EEF1G Eukaryotic translation elongation factor 1 gamma, Chlorocebus sabaeus

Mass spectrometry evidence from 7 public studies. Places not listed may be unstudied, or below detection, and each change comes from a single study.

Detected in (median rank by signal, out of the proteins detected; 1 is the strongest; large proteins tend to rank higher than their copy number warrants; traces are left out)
- COS-7 cells	#71 of 7900 (1 study)
- Vero E6 cells	#94 of 5100 (2 studies, 82 to 100)
- Vero E6 cells (Chlorocebus sabaeus with Severe acute respiratory syndrome coronavirus 2)	#76 of 2900 (6 studies, 53 to 120)